Limd2 (LIM domain-containing protein 2), Mus musculus

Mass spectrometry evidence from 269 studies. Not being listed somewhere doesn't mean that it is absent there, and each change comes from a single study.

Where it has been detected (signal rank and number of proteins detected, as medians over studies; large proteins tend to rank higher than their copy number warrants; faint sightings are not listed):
CD4+ T cells	#350 of 6100 (9 studies, middle half 240 to 460)
naive CD4+ T cells	#300 of 3800 (3 studies, 300 to 960)
spleen T cells	#400 of 3300 (1 study)
naive CD8+ T cells	#500 of 4700 (2 studies, 320 to 670)
CD8+ T cells	#720 of 6500 (15 studies, middle half 580 to 1300)
fetal liver HSPCs	#570 of 3800 (1 study)
thymus	#880 of 7800 (3 studies, 840 to 1400)
induced regulatory T cells	#650 of 3800 (1 study)
T cells	#770 of 5100 (4 studies, 300 to 1400)
blood progenitor cells	#1100 of 8300 (1 study)
splenic CD4+ T cells	#540 of 1700 (1 study)
bone marrow inflammatory monocytes	#1100 of 6700 (1 study)
blood basophils	#830 of 3700 (1 study)
marginal zone B cells	#970 of 4900 (1 study)
splenic marginal zone B cells	#970 of 4900 (1 study)
activated splenocytes	#1000 of 5000 (1 study)
immortalized bone marrow-derived macrophages	#890 of 3500 (3 studies, 630 to 3200)
spleen B cells	#1200 of 5900 (2 studies, 980 to 1400)
B cells	#1100 of 4700 (2 studies, 600 to 1500)
Hoxb8-derived neutrophils	#1000 of 3900 (1 study)
activated CD4+ T cells	#1100 of 4600 (2 studies, 1000 to 1200)
Hoxb8-derived macrophages	#1200 of 5100 (2 studies, 1200 to 1300)
Hoxb8 progenitor cells	#1200 of 4800 (1 study)
activated B cells	#1500 of 7800 (2 studies, 1500 to 1600)
pelvis	#1400 of 6100 (1 study)
blood myeloid cells	#1400 of 6000 (1 study)
forearm bone	#1400 of 6400 (1 study)
natural killer cells	#1200 of 4600 (2 studies, 940 to 1400)
round spermatids	#1400 of 6100 (2 studies, 740 to 2000)
cultured hippocampal neurons	#1200 of 4400 (1 study)
neural stem cells	#1500 of 6200 (2 studies, 1400 to 1600)
spleen	#1600 of 6800 (10 studies, middle half 740 to 2700)
femur	#1500 of 6200 (1 study)
hippocampal neurons	#1700 of 8000 (1 study)
cardiac outflow tract	#1500 of 6200 (1 study)
bone marrow pro/pre-B cells	#1200 of 4200 (1 study)
calvaria	#1300 of 4600 (1 study)
Th2 cells	#1700 of 7200 (2 studies, 830 to 2500)
lymph node T cells	#1700 of 7000 (1 study)
cultured microglia	#1700 of 7000 (1 study)
BMA3.1A7 cells	#1500 of 5500 (1 study)
lung neutrophils	#1300 of 4000 (2 studies, 970 to 1700)
Hoxb8-FL cells	#1100 of 2600 (1 study)
posterior presomitic mesoderm	#1900 of 7400 (1 study)
hematopoietic progenitor cells	#1800 of 6600 (1 study)
synovial fluid cells	#1200 of 3100 (1 study)
mast cells	#1800 of 6600 (1 study)
bone marrow monocytes	#1500 of 4100 (1 study)
N9 microglia	#1900 of 6300 (1 study)
bone marrow neutrophils	#1500 of 4000 (3 studies, 730 to 2800)
splenic red pulp macrophages	#2000 of 6400 (1 study)
KP-1 cells	#1500 of 3600 (1 study)
anterior presomitic mesoderm	#2200 of 7500 (1 study)
olfactory bulb	#1800 of 5200 (2 studies, 1700 to 2000)
T-cell blasts	#1600 of 4100 (1 study)
primary myoblasts	#2000 of 6000 (1 study)
IMG microglial cells	#2400 of 7700 (2 studies, 1500 to 3200)
calvarial osteoblasts	#1900 of 4800 (1 study)
somites	#2400 of 7500 (1 study)
microglia	#2200 of 6300 (7 studies, 680 to 3200)
AML cells	#2100 of 5600 (1 study)
embryonic cerebral cortex	#2300 of 6200 (2 studies, 2100 to 2500)
cytotoxic T cells	#2400 of 6600 (5 studies, 2100 to 2800)
Hepa 1-6 cells	#2700 of 7800 (1 study)
lineage-negative bone marrow cells	#1900 of 4000 (1 study)
lung	#2500 of 6600 (9 studies, middle half 1900 to 3100)
cortical astrocytes	#2600 of 6500 (1 study)
retinal progenitor cells	#2200 of 4700 (1 study)
immortalized macrophages	#1900 of 3400 (2 studies, 680 to 3100)
glomerulus	#2600 of 6300 (1 study)
head	#2500 of 5800 (1 study)
dentate gyrus	#2300 of 4700 (1 study)
Ba/F3 cells	#2400 of 4900 (3 studies, 1600 to 3000)
neocortex	#2500 of 5100 (1 study)
embryonic fibroblasts	#2800 of 6400 (14 studies, middle half 2000 to 3700)
spinal cord macrophages	#3300 of 8400 (1 study)
hippocampus	#2600 of 5200 (23 studies, middle half 2000 to 3100)
BV-2 cells	#2800 of 6200 (3 studies, 790 to 3300)
γδT17 cells	#2800 of 6100 (1 study)
mIMCD-3 cells	#2500 of 4700 (1 study)
peritoneal mast cells	#2500 of 4700 (1 study)
lung tumor	#2600 of 5000 (2 studies, 2300 to 2900)
cerebral cortex	#3000 of 6300 (9 studies, middle half 2700 to 3200)
AML12 cells	#2400 of 4100 (1 study)
KPK cells	#2300 of 3700 (1 study)
spermatogonia	#3200 of 7300 (1 study)
tenocytes	#3000 of 6200 (1 study)
macrophages	#2900 of 5500 (2 studies, 2400 to 3300)
striatum	#3300 of 7200 (4 studies, 2300 to 3400)
spinal cord stem cell cultures	#3400 of 7700 (1 study)
embryo	#3000 of 5700 (1 study)
testis	#3000 of 5900 (5 studies, 1500 to 5300)
NIH-3T3 cells	#3100 of 6200 (2 studies, 2100 to 4100)
prefrontal cortex	#3000 of 5700 (2 studies, 2500 to 3500)
peritoneal exudate cells	#2700 of 4700 (1 study)
cortical neurons	#3200 of 6500 (4 studies, 2700 to 5800)
embryonic stem cells	#3000 of 5300 (4 studies, 660 to 4100)
spinal cord neural stem cells	#3000 of 5400 (1 study)
peritoneal macrophages	#3400 of 6800 (1 study)
corpus callosum	#3000 of 5100 (2 studies, 2100 to 3800)
fibroblasts	#3800 of 7900 (1 study)
J774A.1 cells	#3300 of 5900 (1 study)
cortex	#3500 of 6700 (1 study)
preosteoclasts	#3200 of 5600 (1 study)
brain	#3700 of 6900 (13 studies, middle half 2300 to 4300)
skin fibroblasts	#3300 of 5400 (1 study)
bEnd.3 cells	#3300 of 5300 (2 studies, 2800 to 3800)
gastruloids	#3400 of 5500 (1 study)
MH22a cells	#3700 of 6300 (1 study)
spermatocytes	#3900 of 7000 (1 study)
nucleus accumbens	#3400 of 5400 (1 study)
primary neurons	#4400 of 9200 (1 study)
bone marrow-derived macrophages	#3700 of 6400 (4 studies, 1100 to 4400)
CGR8 cells	#3600 of 6000 (1 study)
RAW264.7 cells	#3300 of 4900 (1 study)
small cell lung cancer cells	#3600 of 5700 (1 study)
ovary	#4200 of 7900 (1 study)
LLC cells	#3600 of 5500 (1 study)
iKras PDAC cells	#3500 of 5100 (1 study)
hypothalamus	#3800 of 6000 (1 study)
liver	#4400 of 7700 (4 studies, 2600 to 7300)
B16-F10 cells	#4300 of 7400 (1 study)
thoracic aorta	#4500 of 7900 (1 study)
pancreatic islets	#4700 of 8500 (2 studies, 4000 to 5400)
brain endothelial cells	#3800 of 5500 (1 study)
kidney glomerulus	#4800 of 8800 (1 study)
NSC-34 cells	#4200 of 6300 (1 study)
C2C12 cells	#4500 of 7200 (1 study)
Th17 cells	#4200 of 6000 (1 study)
kidney	#6200 of 9400 (2 studies, 5000 to 7300)

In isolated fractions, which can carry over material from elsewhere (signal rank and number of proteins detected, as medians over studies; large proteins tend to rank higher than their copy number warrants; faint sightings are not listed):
RAW264.7 cells, phagosomes	#300 of 2800 (1 study)
T-cell blasts, T-cell immunological synaptosomes	#530 of 3300 (1 study)
bone marrow neutrophils, neutrophil extracellular traps	#720 of 4600 (1 study)
induced regulatory T cells, cell surface	#590 of 2400 (1 study)
T-cell blasts, exosomes	#880 of 3100 (1 study)
bone marrow neutrophils, neutrophil extracellular traps (Mus musculus with SFTS virus)	#1200 of 4200 (1 study)

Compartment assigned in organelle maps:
actin-binding proteins	cortical neurons, primary neurons

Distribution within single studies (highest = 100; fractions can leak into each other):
spleen 100, skeletal muscle 26, telencephalon 13, lung 13, down to liver 8
thymus 100, spleen 34, lung 3
microglia 100, cultured microglia 31, BV-2 cells 10
hippocampus 100, cerebral cortex 66, cerebellum 9
brain 100, kidney 37, liver 37
olfactory bulb 100, hippocampus 77, frontal cortex 54, septum 52, down to cerebellum 12

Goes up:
rapamycin vs no rapamycin, both with anti-IgM + anti-CD40 + IL-4 — primary B cells from mouse lymph nodes, activated in culture — 1.9-fold (n=3)
LPS (10 ng/ml, 24 h) vs untreated — bone marrow-derived macrophages differentiated in vitro with M-CSF from C57BL/6J mice — 1.5-fold (n=4)
FOXK1 overexpression vs empty vector, both activated with CD3/CD28 for 48 h — primary CD4+ T cells from mice transduced with a Foxk1 vector vs primary CD4+ T cells from mice transduced with an empty vector — 1.5-fold (n=4)
DSS colitis day 10 vs healthy — decellularized extracellular matrix of colon from mice — 2.4-fold (n=5)
DSS colitis day 38 vs healthy — decellularized extracellular matrix of colon from mice — 3.1-fold (n=5)
DSS colitis day 80 vs healthy — decellularized extracellular matrix of colon from mice — 3.5-fold (n=5)
lysolecithin lesion at 14 dpi vs no injection — corpus callosum of mice — 1.6-fold (n=5)
epiblast-like cells (48 h differentiation) vs naive embryonic stem cells, both wild type — epiblast-like cells differentiated for 48 h from mouse J1 embryonic stem cells vs naive mouse J1 embryonic stem cells cultured in 2i/LIF — 5.6-fold (n=3)
48 h vs 0 h — mouse embryonic stem cell-derived gastruloids — 2.2-fold (n=3)
72 h vs 0 h — mouse embryonic stem cell-derived gastruloids — 2.3-fold (n=3)
96 h vs 0 h — mouse embryonic stem cell-derived gastruloids — 1.5-fold (n=3)
120 h vs 0 h — mouse embryonic stem cell-derived gastruloids — 3.6-fold (n=3)
Lrrc58 siRNA B vs scramble siRNA — primary hepatocytes isolated from mouse liver, cultured — 1.4-fold (n=5)
LPS (24 h) vs untreated, in wild type cells — immortalized adult-derived mouse microglial (IMG) cells — 1.8-fold (n=3)
LPS (24 h) vs untreated, in Kdm5b knockout cells — immortalized adult-derived mouse microglial (IMG) cells — 1.9-fold (n=3)
LPS (6 h) vs untreated — immortalized mouse macrophages (wild type) — 2.8-fold (n=3)
LPS (24 h) vs untreated — immortalized mouse macrophages (wild type) — 2.3-fold (n=3)
LPS (6 h) vs untreated, in MARCKS knockout cells — immortalized mouse macrophages with CRISPR MARCKS knockout — 1.8-fold (n=3)
LPS (24 h) vs untreated, in MARCKS knockout cells — immortalized mouse macrophages with CRISPR MARCKS knockout — 1.9-fold (n=3)
liver-specific Uox knockout vs control — kidney of mice with hepatocyte-specific Uox deletion and control mice — 3-fold (n=6)
CDAHFD vs regular chow — liver of mice — 1.7-fold (n=6)
CCl4 vs olive oil control — liver of male C57BL/6 mice — 1.4-fold (n=3)
hepatocyte Tsc1 knockout vs wild type — livers of adult female mice after 24 h fasting — 1.4-fold (n=4)
hepatocyte Tsc1 knockout with RagA GTP vs wild type — livers of adult female mice after 24 h fasting — 2-fold (n=4)
advanced NASH (fibrotic) vs normal — liver of mice — 3.5-fold (n=8)
poly(I:C) (10 µg/ml, 24 h) vs untrained — macrophages differentiated in culture from mouse Hoxb8 progenitors with M-CSF — 1.8-fold (n=4)
IL-4 vs untreated — cultured primary mouse mast cells — 1.6-fold (n=4)
IgE and IL-4 vs untreated — cultured primary mouse mast cells — 1.9-fold (n=4)
postnatal day 5 vs day 2 — oocytes isolated from mouse ovaries — 6.6-fold (n=6)
cerulein-induced acute pancreatitis vs sham — pancreas of mice — 1.8-fold (n=6)
spared nerve injury vs sham surgery, 14 days after — sciatic nerve of 4-week-old male mice — 1.7-fold (n=6)
imiquimod with vehicle gel vs vehicle gel only — back skin of adult mice — 3.5-fold (n=6)
early pachytene vs zygotene spermatocytes — sorted male germ cells from mouse testis — 1.9-fold (n=3)
4 weeks vs 1 week of age — spleen of C57BL/6J mice — 2.7-fold (n=10)

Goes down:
LPS + IL-4 stimulation vs naive — primary B cells from mouse lymph nodes, activated in culture — 1.7-fold (n=3)
activated vs naive — primary B cells from mouse lymph nodes — 2.5-fold (n=3)
LPS and IL-4 (24 h) vs naive — CD19+ B cells sorted from lymph nodes of adult C57BL/6 mice — 1.8-fold (n=3)
TLR9 ligand added vs none, in wild-type B cells stimulated with anti-IgM and anti-CD40 — splenic CD23+ B cells from mice, purified and stimulated in vitro — 1.8-fold (n=4)
TLR9 ligand added vs none, in Rock1 knockout B cells stimulated with anti-IgM and anti-CD40 — splenic CD23+ B cells from mice, purified and stimulated in vitro — 2-fold (n=4)
anti-CD40 + IL-4 (40 h) vs naive — B cells purified from lymph nodes of adult C57BL/6 mice — 3.4-fold (n=3)
anti-IgM (40 h) vs naive — B cells purified from lymph nodes of adult C57BL/6 mice — 3.6-fold (n=3)
anti-IgM + anti-CD40 (40 h) vs naive — B cells purified from lymph nodes of adult C57BL/6 mice — 5.3-fold (n=3)
anti-IgM + anti-CD40 + IL-4 (40 h) vs naive — B cells purified from lymph nodes of adult C57BL/6 mice — 5-fold (n=3)
anti-IgM + IL-4 (40 h) vs naive — B cells purified from lymph nodes of adult C57BL/6 mice — 4.8-fold (n=3)
methyl beta-cyclodextrin (24 h) vs vehicle — membrane fraction of bone marrow cells from INR leukemic mice cultured ex vivo — 1.6-fold (n=3)
CD3/CD28 activation for 24 h vs non-stimulated, empty vector — primary CD4+ T cells from mice transduced with an empty vector — 2.1-fold (n=4)
CD3/CD28 activation for 48 h vs non-stimulated, empty vector — primary CD4+ T cells from mice transduced with an empty vector — 2.7-fold (n=4)
CD3/CD28 stimulation for 48 h vs not stimulated, Foxk1 knockout — CD8+ T cells from wild-type mice — 1.8-fold (n=4)
CYLD-deficient vs wild-type, day 3 of reprogramming — mouse embryonic fibroblasts and early iPSC colonies during reprogramming with Yamanaka factors — 1.7-fold (n=3)
CYLD-deficient vs wild-type, day 4 of reprogramming — mouse embryonic fibroblasts and early iPSC colonies during reprogramming with Yamanaka factors — 3.3-fold (n=3)
day 3 vs day 0 of reprogramming, CYLD-deficient — mouse embryonic fibroblasts and early iPSC colonies during reprogramming with Yamanaka factors — 1.8-fold (n=3)
Klhl13 and Dusp9 heterozygous deletion vs XX wild type — female 1.8 XX mouse embryonic stem cells — 1.9-fold (n=6)
high-fat diet-induced obesity vs chow-fed control — inguinal white adipose tissue of adult male C57BL/6J mice — 1.8-fold (n=5)
ischemia-reperfusion injury vs sham, both on methionine-deprived diet — kidney of male mice — 1.8-fold (n=3)
Slc33a1 knockout with empty vector vs Slc33a1 cDNA add-back — Slc33a1 knockout KPK mouse lung cancer cells — 1.6-fold (n=3)
postnatal day 1 vs embryonic day 15.5, wild type — whole lenses of postnatal day 1 C57BL/6J mice vs whole lenses of embryonic day 15.5 C57BL/6J mice — 1.7-fold (n=3)
APP NL-G-F knock-in vs wild type, 12 months old — CD11b-positive microglia isolated from cerebrum of mice — 2.4-fold (n=3)
Tmed6 knockdown vs control — mouse MIN6 pancreatic beta-cells — 1.6-fold (n=4)
24 h activation with anti-CD3/CD28 vs resting, young mice — naive CD4+ T cells purified from spleens of mice — 1.7-fold (n=3)
Mettl9 knockout vs wild type — neural stem cells differentiated in culture from mouse E14 embryonic stem cells — 1.9-fold (n=3)
cligosiban vs vehicle gel, both with imiquimod — back skin of adult mice — 1.7-fold (n=6)
zygotene vs leptotene spermatocytes — sorted male germ cells from mouse testis — 1.5-fold (n=3)
activated (CD11a-positive) vs control (CD11a-negative) CD4+ T cells, in wild-type mice — flow-sorted splenic CD4+ T cells from Plasmodium chabaudi-infected mice at day 6 of infection — 1.8-fold (n=3)
activated (CD11a-positive) vs control (CD11a-negative) CD4+ T cells, in P2rx7 knockout mice — flow-sorted splenic CD4+ T cells from Plasmodium chabaudi-infected mice at day 6 of infection — 1.9-fold (n=3)
NHWD870 (4 mg/kg, 3 weeks) vs untreated — testis of six-week-old male C57 mice — 1.9-fold (n=3)

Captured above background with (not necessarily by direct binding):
APEX2-CDK3 proximity labeling vs control AAV — biotin-phenol proximity-labeled streptavidin pull-downs from AAV-infected primary mouse cortical neurons — 3.6-fold (n=3)
wild-type bait pull-down vs control pull-down — affinity pull-downs from cultured mouse cells — 3-fold (n=3)

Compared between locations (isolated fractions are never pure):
isolated brain endothelial cells vs full brain tissue — Mus musculus — 2.4-fold lower (n=4)
cerebellum vs frontal cortex — Mus musculus — 4.3-fold lower (n=8)
heart vs skeletal muscle — Mus musculus — 3.3-fold lower (n=4)
hippocampus vs cerebral cortex — Mus musculus — 1.9-fold higher (n=16)
kidney vs brain — Mus musculus — 2.7-fold lower (n=2)
liver vs brain — Mus musculus — 2.8-fold lower (n=2)
lung vs liver, ZT7 — Mus musculus nuclear extract — 2.7-fold higher (n=3)
lung vs liver, ZT10 — Mus musculus nuclear extract — 3.8-fold higher (n=3)
nucleus vs whole cell input — mouse neural stem cells — 1.8-fold lower (n=4)
nucleus vs cytosol — mouse neural stem cells — 1.9-fold lower (n=4)
pDC vs cDC2 — Mus musculus — 2.9-fold lower (n=4)
TIS vs parental cell lysate — Mus musculus T-cell blasts — 8.7-fold higher (n=3)
exosomes vs parental cell lysate — Mus musculus T-cell blasts — 5.4-fold higher (n=3)
TIS vs parental cell lysate — Mus musculus T-cell blasts — 16-fold higher (n=3)
CD8+ vs CD4+ T-cell blast lysate — Mus musculus T-cell blasts — 1.6-fold lower (n=3)
thymus vs spleen — Mus musculus — 2.6-fold higher (n=3)

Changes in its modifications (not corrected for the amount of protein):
S30 phosphorylation (Q8BGB5): day 3 vs day 1 after plating, Erk1 R84H — mouse NIH3T3 cell clones stably expressing human Erk1 — 4.2-fold lower (n=3)
S30+S32 phosphorylation (Q8BGB5): TrkC D240A;D242A knock-in vs wild type — cortex of 4-6 week-old mice — 1.8-fold higher (n=4)
S30+S32 phosphorylation (Q8BGB5): TrkC D240A;D242A knock-in vs wild type — hippocampus of 4-week-old mice — 1.6-fold higher (n=4)
Y103 phosphotyrosine (Q8BGB5): Fgfr2 lacking exon 18 vs full-length Fgfr2 — mouse NMuMG mammary epithelial cells stably expressing the indicated construct — 2.7-fold higher (n=3)